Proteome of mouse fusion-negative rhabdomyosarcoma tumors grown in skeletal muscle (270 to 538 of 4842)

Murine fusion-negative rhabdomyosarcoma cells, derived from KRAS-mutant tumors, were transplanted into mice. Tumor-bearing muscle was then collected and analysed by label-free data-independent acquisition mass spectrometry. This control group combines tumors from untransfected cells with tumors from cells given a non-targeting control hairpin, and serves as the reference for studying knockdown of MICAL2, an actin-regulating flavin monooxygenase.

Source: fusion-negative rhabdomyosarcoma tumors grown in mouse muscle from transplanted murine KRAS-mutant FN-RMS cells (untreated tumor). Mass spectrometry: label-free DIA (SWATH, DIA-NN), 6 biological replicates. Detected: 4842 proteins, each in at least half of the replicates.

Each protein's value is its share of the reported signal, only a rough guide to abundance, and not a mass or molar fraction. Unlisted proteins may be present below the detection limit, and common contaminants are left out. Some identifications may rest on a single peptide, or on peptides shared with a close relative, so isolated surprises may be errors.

Actn4 Alpha-actinin-4	0.067%
Idh2 Isocitrate dehydrogenase [NADP], mitochondrial	0.067%
Pcna Proliferating cell nuclear antigen	0.067%
Cct8 T-complex protein 1 subunit theta	0.066%
Mettl9 Protein-L-histidine N-pros-methyltransferase	0.066%
Psmb4 Proteasome subunit beta type-4	0.066%
Rps23 Small ribosomal subunit protein uS12	0.065%
Plec Plectin	0.065%
Ppp2r1a Serine/threonine-protein phosphatase 2A 65 kDa regulatory subunit A alpha isoform	0.065%
Hectd1 E3 ubiquitin-protein ligase HECTD1	0.064%
S100a6 Protein S100-A6	0.064%
Sec61a1 Protein transport protein Sec61 subunit alpha isoform 1	0.064%
Lamp1 Lysosome-associated membrane glycoprotein 1	0.064%
Pabpc1 Polyadenylate-binding protein 1	0.064%
Api5 Apoptosis inhibitor 5	0.064%
Snrpb/Snrpn Small nuclear ribonucleoprotein-associated protein B	0.064%
Gsn Gelsolin	0.064%
Snx5 Sorting nexin-5	0.063%
Vdac1 Non-selective voltage-gated ion channel VDAC1	0.063%
Hdgf Hepatoma-derived growth factor	0.063%
Aprt Adenine phosphoribosyltransferase	0.063%
Stip1 Stress-induced-phosphoprotein 1	0.063%
Mtap S-methyl-5'-thioadenosine phosphorylase	0.063%
Pdia6 Protein disulfide-isomerase A6	0.063%
Rab5c Ras-related protein Rab-5C	0.063%
Apoa1 Apolipoprotein A-I	0.062%
Rps10 Small ribosomal subunit protein eS10	0.062%
Eif3l Eukaryotic translation initiation factor 3 subunit L	0.062%
Tmem109 Voltage-gated monoatomic cation channel TMEM109	0.062%
Ptbp1 Polypyrimidine tract-binding protein 1	0.062%
Glg1 Golgi apparatus protein 1	0.061%
Tgfbi Transforming growth factor-beta-induced protein ig-h3	0.061%
Ctsb Cathepsin B	0.061%
Myl12b Myosin regulatory light chain 12B	0.06%
Dpysl3 Dihydropyrimidinase-related protein 3	0.06%
Mtco2 Cytochrome c oxidase subunit 2	0.06%
Fndc3b Fibronectin type III domain-containing protein 3B	0.06%
Cct3 T-complex protein 1 subunit gamma	0.06%
Flnc Filamin-C	0.059%
Serpina3k Serine protease inhibitor A3K	0.059%
Cyb5r3 NADH-cytochrome b5 reductase 3	0.059%
Serpina1e Alpha-1-antitrypsin 1-5	0.059%
Ssr1 Translocon-associated protein subunit alpha	0.058%
Psma7 Proteasome subunit alpha type-7	0.058%
Snrpd3 Small nuclear ribonucleoprotein Sm D3	0.058%
Cct6a T-complex protein 1 subunit zeta	0.058%
Actr2 Actin-related protein 2	0.058%
Aqr RNA helicase aquarius	0.058%
Fus RNA-binding protein FUS	0.058%
Psme1 Proteasome activator complex subunit 1	0.058%
Cltc Clathrin heavy chain 1	0.058%
Rab1a Ras-related protein Rab-1A	0.058%
Tpm4 Tropomyosin alpha-4 chain	0.058%
Rbm3 RNA-binding protein 3	0.058%
Gstp1 Glutathione S-transferase P 1	0.058%
Mrpl45 Large ribosomal subunit protein mL45	0.057%
Capza2 F-actin-capping protein subunit alpha-2	0.057%
Hnrnpm Heterogeneous nuclear ribonucleoprotein M	0.057%
Fscn1 Fascin	0.057%
Hpx Hemopexin	0.057%
Rab7a Ras-related protein Rab-7a	0.056%
Cotl1 Coactosin-like protein	0.056%
Ckap4 Cytoskeleton-associated protein 4	0.056%
Sf3b1 Splicing factor 3B subunit 1	0.056%
Vwa5a von Willebrand factor A domain-containing protein 5A	0.056%
Arpc5 Actin-related protein 2/3 complex subunit 5	0.056%
Ywhah 14-3-3 protein eta	0.056%
Gnas Guanine nucleotide-binding protein G(s) subunit alpha isoforms XLas	0.056%
Prmt1 Protein arginine N-methyltransferase 1	0.056%
Prep Prolyl endopeptidase	0.055%
Rps24 Small ribosomal subunit protein eS24	0.055%
Cdc42 Cell division control protein 42 homolog	0.055%
Dnm2 Dynamin-2	0.055%
Sumo1 Small ubiquitin-related modifier 1	0.055%
B2m Beta-2-microglobulin	0.055%
Pck2 Phosphoenolpyruvate carboxykinase [GTP], mitochondrial	0.054%
Ttr Transthyretin	0.054%
Canx Calnexin	0.054%
Rps27l Small ribosomal subunit protein eS27-like	0.054%
Rnh1 Ribonuclease inhibitor	0.054%
Srm Spermidine synthase	0.054%
Ak2 Adenylate kinase 2, mitochondrial	0.053%
Mvp Major vault protein	0.053%
Prkcsh Glucosidase 2 subunit beta	0.053%
Cct2 T-complex protein 1 subunit beta	0.053%
Cs Citrate synthase, mitochondrial	0.053%
Cox4i1 Cytochrome c oxidase subunit 4 isoform 1, mitochondrial	0.053%
Clta Clathrin light chain A	0.052%
Ado 2-aminoethanethiol dioxygenase	0.052%
Serpina3n Serine protease inhibitor A3N	0.052%
Ahnak2 AHNAK nucleoprotein 2	0.052%
H2az1/H2az2 Histone H2A.Z	0.052%
Syncrip Heterogeneous nuclear ribonucleoprotein Q	0.052%
Rab11b Ras-related protein Rab-11B	0.052%
Atp5f1c ATP synthase F(1) complex subunit gamma, mitochondrial	0.051%
Serbp1 SERPINE1 mRNA-binding protein 1	0.051%
Eprs1 Bifunctional glutamate/proline--tRNA ligase	0.051%
Nap1l4 Nucleosome assembly protein 1-like 4	0.051%
Rplp1 Large ribosomal subunit protein P1	0.051%
Oat Ornithine aminotransferase, mitochondrial	0.051%
Npc2 NPC intracellular cholesterol transporter 2	0.051%
Rpl36a Large ribosomal subunit protein eL42	0.051%
Lrrc59 Leucine-rich repeat-containing protein 59	0.051%
Cnn3 Calponin-3	0.051%
Hnrnpc Heterogeneous nuclear ribonucleoproteins C1/C2	0.051%
Psma6 Proteasome subunit alpha type-6	0.051%
Sar1b Small COPII coat GTPase SAR1B	0.05%
Adh5 Alcohol dehydrogenase class-3	0.05%
Septin2 Septin-2	0.05%
Lyn Tyrosine-protein kinase Lyn	0.05%
Sbds Ribosome maturation protein SBDS	0.05%
Lap3 Cytosol aminopeptidase	0.05%
Golph3 Golgi phosphoprotein 3	0.049%
Bzw1 eIF5-mimic protein 2	0.049%
Phb1 Prohibitin 1	0.049%
Ranbp1 Ran-specific GTPase-activating protein	0.049%
Krt18 Keratin, type I cytoskeletal 18	0.049%
Shmt2 Serine hydroxymethyltransferase, mitochondrial	0.049%
Psmb2 Proteasome subunit beta type-2	0.049%
Psmb1 Proteasome subunit beta type-1	0.049%
Fn1 Fibronectin	0.049%
Eif3b Eukaryotic translation initiation factor 3 subunit B	0.049%
Lman1 Protein ERGIC-53	0.049%
Fabp5 Fatty acid-binding protein 5	0.049%
Lrpprc Leucine-rich PPR motif-containing protein, mitochondrial	0.048%
Cct7 T-complex protein 1 subunit eta	0.048%
Psma1 Proteasome subunit alpha type-1	0.048%
Hmox2 Heme oxygenase 2	0.048%
Lrrc40 Leucine-rich repeat-containing protein 40	0.048%
Atic Bifunctional purine biosynthesis protein ATIC	0.048%
Srsf1 Serine/arginine-rich splicing factor 1	0.048%
Eif6 Eukaryotic translation initiation factor 6	0.048%
Cct4 T-complex protein 1 subunit delta	0.047%
Cct5 T-complex protein 1 subunit epsilon	0.047%
Kng1 Kininogen-1	0.047%
Ddx21 Nucleolar RNA helicase 2	0.047%
Snx27 Sorting nexin-27	0.047%
Rpn2 Dolichyl-diphosphooligosaccharide--protein glycosyltransferase subunit 2	0.047%
Rpl9 Large ribosomal subunit protein uL6	0.047%
Cd44 CD44 antigen	0.047%
Serpinc1 Antithrombin-III	0.047%
Samhd1 Deoxynucleoside triphosphate triphosphohydrolase SAMHD1	0.046%
Nono Non-POU domain-containing octamer-binding protein	0.046%
Snrpe Small nuclear ribonucleoprotein E	0.046%
Psmb7 Proteasome subunit beta type-7	0.046%
Ppp1cb Serine/threonine-protein phosphatase PP1-beta catalytic subunit	0.046%
Cald1 Caldesmon 1	0.046%
Nap1l1 Nucleosome assembly protein 1-like 1	0.046%
Sec61b Protein transport protein Sec61 subunit beta	0.046%
Kpnb1 Importin subunit beta-1	0.046%
Src Proto-oncogene tyrosine-protein kinase Src	0.046%
Glrx3 Glutaredoxin-3	0.046%
Ola1 Obg-like ATPase 1	0.046%
Bub3 Mitotic checkpoint protein BUB3	0.046%
Mrpl11 Large ribosomal subunit protein uL11m	0.046%
Serpina1c Alpha-1-antitrypsin 1-3	0.045%
Arpc3 Actin-related protein 2/3 complex subunit 3	0.045%
Arpc1b Actin-related protein 2/3 complex subunit 1B	0.045%
Psmd4 26S proteasome non-ATPase regulatory subunit 4	0.045%
Dync1h1 Cytoplasmic dynein 1 heavy chain 1	0.045%
Atp6v1h V-type proton ATPase subunit H	0.045%
Rad23b UV excision repair protein RAD23 homolog B	0.045%
Ctsz Cathepsin Z	0.045%
Aldoc Fructose-bisphosphate aldolase C	0.045%
Snrpa U1 small nuclear ribonucleoprotein A	0.045%
Gnai2 Guanine nucleotide-binding protein G(i) subunit alpha-2	0.044%
Rpn1 Dolichyl-diphosphooligosaccharide--protein glycosyltransferase subunit 1	0.044%
Fkbp4 Peptidyl-prolyl cis-trans isomerase FKBP4	0.044%
Cox6b1 Cytochrome c oxidase subunit 6B1	0.044%
Arf4 ADP-ribosylation factor 4	0.044%
Impdh2 Inosine-5'-monophosphate dehydrogenase 2	0.044%
Pa2g4 Proliferation-associated protein 2G4	0.044%
Atp5if1 ATPase inhibitor, mitochondrial	0.044%
Phb2 Prohibitin-2	0.044%
Actr3 Actin-related protein 3	0.044%
Rpl28 Large ribosomal subunit protein eL28	0.043%
U2surp U2 snRNP-associated SURP motif-containing protein	0.043%
Capzb F-actin-capping protein subunit beta	0.043%
Ybx3 Y-box-binding protein 3	0.043%
Ecm1 Extracellular matrix protein 1	0.043%
Polr2b DNA-directed RNA polymerase II subunit RPB2	0.043%
Sf3b2 Splicing factor 3B subunit 2	0.043%
Cox6c Cytochrome c oxidase subunit 6C	0.043%
Atp2a2 Sarcoplasmic/endoplasmic reticulum calcium ATPase 2	0.042%
Pzp Pregnancy zone protein	0.042%
Hnrnph1 Heterogeneous nuclear ribonucleoprotein H	0.042%
Arpc2 Actin-related protein 2/3 complex subunit 2	0.042%
Rpl29 Large ribosomal subunit protein eL29	0.042%
Ganab Neutral alpha-glucosidase AB	0.042%
Psma3 Proteasome subunit alpha type-3	0.042%
Rps15 Small ribosomal subunit protein uS19	0.042%
Ap2a1 AP-2 complex subunit alpha-1	0.042%
Glud1 Glutamate dehydrogenase 1, mitochondrial	0.042%
Ybx1 Y-box-binding protein 1	0.042%
Snd1 Staphylococcal nuclease domain-containing protein 1	0.042%
Srsf7 Serine/arginine-rich splicing factor 7	0.042%
Nudc Nuclear migration protein nudC	0.042%
Psma5 Proteasome subunit alpha type-5	0.042%
Acp1 Low molecular weight phosphotyrosine protein phosphatase	0.042%
Lamp2 Lysosome-associated membrane glycoprotein 2	0.042%
Tnnc2 Troponin C, skeletal muscle	0.042%
Atp5f1d ATP synthase F(1) complex subunit delta, mitochondrial	0.042%
Lmnb1 Lamin-B1	0.041%
Eif4h Eukaryotic translation initiation factor 4H	0.041%
Septin7 Septin-7	0.041%
Hnrnpa0 Heterogeneous nuclear ribonucleoprotein A0	0.041%
Csk Tyrosine-protein kinase CSK	0.041%
Nedd4 E3 ubiquitin-protein ligase NEDD4	0.041%
Cltb Clathrin light chain B	0.041%
Ifi204 Interferon-activable protein 204	0.041%
Pabpc4 Polyadenylate-binding protein	0.041%
Ppp2cb Serine/threonine-protein phosphatase 2A catalytic subunit beta isoform	0.041%
Atp5pb ATP synthase peripheral stalk subunit b, mitochondrial	0.041%
Faf2 FAS-associated factor 2	0.04%
S100a11 Protein S100-A11	0.04%
Rbbp4 Histone-binding protein RBBP4	0.04%
Toe1 Target of EGR1 protein 1	0.04%
Khdrbs1 KH domain-containing, RNA-binding, signal transduction-associated protein 1	0.04%
Septin9 Septin-9	0.04%
Actn2 Alpha-actinin-2	0.04%
Kars1 Lysine--tRNA ligase	0.04%
Ruvbl2 RuvB-like 2	0.04%
Rcc2 Protein RCC2	0.04%
Lman2 Vesicular integral-membrane protein VIP36	0.04%
H2-K1 H-2 class I histocompatibility antigen, K-B alpha chain	0.04%
Stom Stomatin	0.04%
Capns1 Calpain small subunit 1	0.04%
Trim28 Transcription intermediary factor 1-beta	0.04%
Psat1 Phosphoserine aminotransferase	0.04%
Rab18 Ras-related protein Rab-18	0.04%
Ahsg Alpha-2-HS-glycoprotein	0.039%
Gart Trifunctional purine biosynthetic protein adenosine-3	0.039%
Eif4g1 Eukaryotic translation initiation factor 4 gamma 1	0.039%
Tmpo Lamina-associated polypeptide 2, isoforms alpha/zeta	0.039%
Tbcc Tubulin-specific chaperone C	0.039%
Idh1 Isocitrate dehydrogenase [NADP] cytoplasmic	0.039%
Gapvd1 GTPase-activating protein and VPS9 domain-containing protein 1	0.039%
Akr1b1 Aldo-keto reductase family 1 member B1	0.039%
Pnp Purine nucleoside phosphorylase	0.039%
Gnb2 Guanine nucleotide-binding protein G(I)/G(S)/G(T) subunit beta-2	0.039%
Ddx3x ATP-dependent RNA helicase DDX3X	0.039%
Atox1 Copper transport protein ATOX1	0.039%
Psma2 Proteasome subunit alpha type-2	0.039%
Vars1 Valine--tRNA ligase	0.039%
Elob Elongin-B	0.039%
Tnc Tenascin	0.038%
Ube2l3 Ubiquitin-conjugating enzyme E2 L3	0.038%
Cat Catalase	0.038%
Hnrnpl Heterogeneous nuclear ribonucleoprotein L	0.038%
Eif3a Eukaryotic translation initiation factor 3 subunit A	0.038%
Ifit1 Antiviral innate immune response effector IFIT1	0.038%
Fkbp3 Peptidyl-prolyl cis-trans isomerase FKBP3	0.038%
Psmc2 26S proteasome regulatory subunit 7	0.038%
Copa Coatomer subunit alpha	0.038%
Eif2s1 Eukaryotic translation initiation factor 2 subunit 1	0.038%
Serpinf1 Pigment epithelium-derived factor	0.038%
Uggt1 UDP-glucose:glycoprotein glucosyltransferase 1	0.038%
Rpl38 Large ribosomal subunit protein eL38	0.038%
Hspa1b Heat shock 70 kDa protein 1B	0.038%
Mapre1 Microtubule-associated protein RP/EB family member 1	0.038%
Psmb3 Proteasome subunit beta type-3	0.038%
Vdac3 Non-selective voltage-gated ion channel VDAC3	0.038%
Larp1 La-related protein 1	0.038%
Paics Bifunctional phosphoribosylaminoimidazole carboxylase/phosphoribosylaminoimidazole succinocarboxamide synthetase	0.038%
Tnpo1 Transportin-1	0.037%
Cyb5r1 NADH-cytochrome b5 reductase 1	0.037%
Mapk3 Mitogen-activated protein kinase 3	0.037%
Ppa1 Inorganic pyrophosphatase	0.037%
Tln1 Talin-1	0.037%